Felis catus CBR3 (Carbonyl reductase (NADPH)) [A0A2I2UQU1]

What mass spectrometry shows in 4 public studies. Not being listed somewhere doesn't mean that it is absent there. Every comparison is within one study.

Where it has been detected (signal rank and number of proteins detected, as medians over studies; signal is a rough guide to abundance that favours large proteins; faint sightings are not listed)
* connective tissue | #380 of 1800 (1 study)
* renal cortex | #480 of 2600 (1 study)
* skeletal muscle | #520 of 2100 (1 study)
* renal medulla | #620 of 2400 (1 study)
* brain | #510 of 1300 (1 study)
* oocytes | #1400 of 3200 (1 study)